== Fetuin-B (FETUB) in Bos taurus ==

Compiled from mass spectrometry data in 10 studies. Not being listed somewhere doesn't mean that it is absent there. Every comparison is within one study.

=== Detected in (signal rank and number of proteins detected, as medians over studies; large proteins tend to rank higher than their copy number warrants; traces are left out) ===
- blood serum  rank 9 of 400 (1 study)
- blood plasma  rank 96 of 220 (2 studies, 78 to 110)
- vitreous humor  rank 300 of 1200 (1 study)
- testis  rank 1100 of 4400 (1 study)
- peripheral blood lymphocytes  rank 1000 of 1900 (1 study)
- rumen epithelium  rank 1600 of 3000 (1 study)
- anterior pituitary  rank 1900 of 3800 (1 study)

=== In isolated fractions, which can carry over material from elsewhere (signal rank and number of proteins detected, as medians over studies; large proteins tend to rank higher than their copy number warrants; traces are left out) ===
- fetal bovine serum, small extracellular vesicles  rank 10 of 800 (1 study)
- blood serum, filter-retained particles  rank 34 of 1100 (1 study)

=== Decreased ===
- heat inactivation after EV depletion vs heat inactivation before EV depletion — small extracellular vesicles isolated by ultracentrifugation from foetal bovine serum — 4x (n=3)